# 3-Methylguanine

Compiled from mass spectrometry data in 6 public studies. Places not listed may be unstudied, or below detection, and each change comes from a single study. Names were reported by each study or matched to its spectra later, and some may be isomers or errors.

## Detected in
latex (Hevea brasiliensis) — 1 study
feces (Mus musculus) — 1 study
feces (Mus musculus with Bacteroides acidifaciens) — 1 study
feces (Mus musculus with Clostridia) — 1 study
feces (Mus musculus with Escherichia coli) — 1 study
small intestine contents (Mus musculus) — 1 study
macrophages (Mus musculus) — 1 study
cultured cells (Trypanosoma brucei brucei) — 1 study
gut (microbial community with Mus musculus) — 1 study

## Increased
Bacteroides acidifaciens colonization vs germ-free, in feces of germ-free C57BL/6 mice: 2.6-fold (n=4)
Escherichia coli colonization vs germ-free, in feces of germ-free C57BL/6 mice: 3-fold (n=3)
SM14 (with Akkermansia muciniphila) vs SM13 (without), both without EAE, in gut samples of gnotobiotic C57BL/6 mice: 3.1-fold (n=4)